Fanconi anemia group G protein (FANCG) in Homo sapiens

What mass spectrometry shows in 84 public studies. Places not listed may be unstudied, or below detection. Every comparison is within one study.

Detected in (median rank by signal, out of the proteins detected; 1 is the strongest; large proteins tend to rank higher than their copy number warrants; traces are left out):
- colorectal tumor: #1900 of 10000 (1 study)
- hCMEC/D3 cells: #1600 of 3200 (1 study)
- OCI-AML3 cells: #1800 of 2900 (1 study)
- BE(2)-C cells: #3600 of 7400 (1 study)
- heart left ventricle: #3200 of 5500 (1 study)
- OCI-Ly1 cells: #4000 of 7900 (1 study)
- A549 cells: #3900 of 7400 (5 studies, 2600 to 5800)
- colon organoids: #4200 of 7500 (1 study)
- HCT116 cells: #4600 of 7800 (9 studies, middle half 4100 to 5300)
- 2-cell embryo: #4000 of 6100 (1 study)
- induced neurons: #4700 of 8100 (2 studies, 4200 to 5100)
- SH-SY5Y cells: #5100 of 9400 (3 studies, 4200 to 6200)
- Merkel cell carcinoma xenograft tumor (Homo sapiens with Mus musculus): #5500 of 11000 (1 study)
- LM2 cells: #4700 of 7100 (1 study)
- 1321N1 cells: #5800 of 11000 (1 study)
- Huh7 cells: #5600 of 10000 (2 studies, 5200 to 6100)
- Jurkat cells: #4900 of 7700 (1 study)
- Ramos cells: #4500 of 6600 (1 study)
- HMC3 cells: #5100 of 8200 (1 study)
- H441 cells: #5000 of 7600 (1 study)
- Flp-In T-REx 293 cells: #5300 of 8300 (1 study)
- D283 Med cells: #5700 of 9600 (1 study)
- LS1034 cells: #5200 of 7900 (1 study)
- LS180 cells: #6200 of 11000 (1 study)
- HT-1080 cells: #5500 of 8500 (2 studies, 5300 to 5700)
- A549 cells (Homo sapiens with Influenza A virus): #5600 of 8800 (2 studies, 5200 to 6000)
- HEK293 cells: #5700 of 8700 (3 studies, 4500 to 6900)
- induced pluripotent stem cells: #5800 of 8800 (2 studies, 5000 to 6600)
- SW480 cells: #5700 of 8500 (1 study)
- HepG2 cells: #5600 of 8200 (1 study)
- HEK293T cells: #5700 of 8400 (4 studies, 4200 to 7000)
- PANC-1 cells: #5800 of 8400 (1 study)
- U2OS cells: #6100 of 9300 (2 studies, 5400 to 6800)
- T-REx-293 cells: #6000 of 8900 (1 study)
- A375 cells: #6000 of 9000 (1 study)
- cultured cancer cells: #5800 of 8300 (1 study)
- MDA-MB-468 cells: #6600 of 11000 (1 study)
- MIA PaCa-2 cells: #6000 of 8600 (1 study)
- SK-MEL-28 cells: #6800 of 11000 (1 study)
- embryoid bodies: #6400 of 9500 (1 study)

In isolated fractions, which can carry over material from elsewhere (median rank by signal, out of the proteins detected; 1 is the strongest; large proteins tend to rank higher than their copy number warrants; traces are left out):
- LS1034 cells, culture medium: #1700 of 5700 (1 study)

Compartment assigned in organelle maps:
- cytosol: NCI-H1975 cells, NCI-H727 cells, HEK293 cells
- cytosol, including cytoskeleton: HCC827 cells

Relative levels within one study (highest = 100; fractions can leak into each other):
- HCT116 cells 100, U2OS cells 58, HEK293T cells 53, RPE1 cells 51

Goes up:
- goblet cells of human colon organoids grown in vitro vs stem cells of human colon organoids grown in vitro | goblet cells vs stem cells | 2.5× (n=3)
- early-stage non-small cell lung cancer tumours | large cell neuroendocrine carcinoma vs adenocarcinoma | 2× (n=10)
- human SK-N-BE2 neuroblastoma cells expressing Cas9 | MPP8 knockout vs non-targeting control | quantified only in MPP8 knockout (n=3)
- human U251 glioblastoma cells under continuous temozolomide treatment | temozolomide for 6 days vs untreated | 1.9× (n=5)

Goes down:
- human 1BR3-hTERT immortalized fibroblasts | 6 Gy irradiation (48 h) vs untreated, in PBRM1 knockout cells | 5.5× (n=2)
- human A375 melanoma cells | riboflavin-deficient vs 1 µM riboflavin medium, 144 h | quantified only in riboflavin 144 h (n=5)
- human A431 epidermoid carcinoma cells | gefitinib (48 h) vs untreated, both with control siRNA | 1.4× (n=3)
- human A431 epidermoid carcinoma cells | gefitinib (48 h) vs untreated, both with BCL6 siRNA | 1.3× (n=3)
- cultured human cells | covalent PIN1 inhibitor CL41 vs DMSO | 1.5× (n=2)
- human Daoy medulloblastoma cells | LIN28B siRNA vs non-targeting control siRNA | 1.7× (n=3)
- human HCT-116 colon cancer cells | CB039 (24 h) vs DMSO | 3.1× (n=4)
- human HCT-116 colon cancer cells | CB093 (24 h) vs DMSO | 1.7× (n=4)
- human HCT116 cells | indisulam (24 h) vs DMSO | 4.1× (n=6)
- human HEK293 wild-type cells | hypoxia (1% O2, 1 week) vs normoxia (21% O2) | 2.8× (n=3)
- human HEK293T cells | miR-34a vs negative control siRNA | 1.3× (n=5)
- human HEK293T cells | abasic-modified miR-34a vs negative control siRNA | 1.3× (n=5)
- human HT29 colorectal cancer cells | PHD2 and GSTP1 double knockout vs control | 3.3× (n=3)
- human Huh7 cells | 10 µM DUBTAC A1 (48 h) vs DMSO | 2.1× (n=3)
- NP-40-insoluble fraction of human IMR90 lung fibroblasts | replicative senescent vs proliferative | 2.7× (n=4)
- NP-40-insoluble fraction of human IMR90 lung fibroblasts | replicative senescent vs proliferative, both ATP-supplemented | 4.1× (n=4)
- proliferative early-passage human IMR90 lung fibroblasts | DMAG-17 (3 days) vs untreated | quantified only in untreated (n=3)
- proliferative early-passage human IMR90 lung fibroblasts | serum starvation (0.01% FBS, 1 day) vs complete medium | quantified only in untreated (n=3)
- human IMR90 lung fibroblasts | replicative senescence vs proliferative cells | 2.2× (n=4)
- human IMR90 lung fibroblasts | replicative senescence vs proliferative | 1.7× (n=4)
- human IMR90 lung fibroblasts | replicative senescence vs proliferative, both treated with 8 uM Bortezomib for 4 h | 1.6× (n=4)
- H9 human embryonic stem cells differentiating into induced neurons by NGN2 induction | day 12 vs day 0 of neuronal differentiation | 1.4× (n=2)
- human iPSC-derived cells carrying doxycycline-inducible NGN2, cultured feeder-free | day 7 of neuronal induction vs undifferentiated iPSCs | quantified only in iPSC (n=3)
- human iPSC-derived cells carrying doxycycline-inducible NGN2, cultured feeder-free | day 14 of neuronal induction vs undifferentiated iPSCs | 2.7× (n=3)
- human induced pluripotent stem cells differentiated into keratinocytes in culture | day 17 of differentiation vs day 0 | 2.2× (n=5)
- human K562 leukemia cells | CDS2 knockout vs control sgRNA | 1.5× (n=4)
- human LNCaP cells grown in charcoal-stripped serum medium | 10 nM R1881 vs ethanol vehicle | quantified only in vehicle (n=3)
- human MCF7 breast cancer cells | tamoxifen-resistant (TAMR) vs parental, both serum-starved and unstimulated | 3.9× (n=3)
- human MDA-MB-231 breast cancer cells | palbociclib (7 days) vs DMSO, in serum-containing medium | 2× (n=2)
- human MDA-MB-231 breast cancer cells | palbociclib (7 days) vs DMSO, serum-free medium for the last 24 h | 2× (n=3)
- human MIA PaCa-2 pancreatic cancer cells | JPH203 vs untreated | 1.3× (n=3)
- human NCI-H1944 lung adenocarcinoma cells | IFN-γ (48 h) vs no IFN-γ, both with PTP4A1 siRNA | 1.4× (n=3)
- human NCI-H660 cells | compound T (48 h) vs DMSO | quantified only in H660 DMSO (n=3)
- human OMM2.5 uveal melanoma cells expressing Cas9 with a doxycycline-inducible CDS2 sgRNA | doxycycline-induced CDS2 knockout vs DMSO vehicle | 2× (n=3)
- human PANC-1 pancreatic cancer cells | RMC-7977 (168 h) vs DMSO | 2.4× (n=3)
- human PaTu-8902 pancreatic cancer cells | 5 uM brequinar (7 days) vs DMSO | 1.5× (n=3)
- human SH-SY5Y neuroblastoma cells | differentiation for 10 days vs undifferentiated, wild type | quantified only in WT undifferentiated (n=3)
- human SW1222 colorectal cancer cells | acidic pH 6.4 vs pH 7.4, both in hypoxia | 1.6× (n=3)
- human U2OS cells | EL133 vs DMSO | 1.9× (n=4)
- human U2OS cells | Bardoxolone vs DMSO | 2× (n=4)

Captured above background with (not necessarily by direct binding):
- streptavidin pull-downs of mitochondrial fractions from human cultured cells expressing TurboID (BF) fusions | ATP5A pull-down vs mitochondrial-targeted control, empty vector, DMSO | 2.7× (n=3)
- Strep-Tactin pull-downs from human HEK293T whole cell extract | Strep-tagged ubiquitin pull-down vs empty beads | quantified only in Ub wild type (n=3)
- anti-FLAG pull-downs from human Huh7 cells expressing FLAG-tagged dengue virus envelope protein | wild-type envelope pull-down vs control pull-down | quantified only in Huh7 WT E (n=3)
- anti-FLAG pull-downs from human Huh7 cells expressing FLAG-tagged dengue virus envelope protein | E273T envelope pull-down vs control pull-down | quantified only in Huh7 E273T (n=3)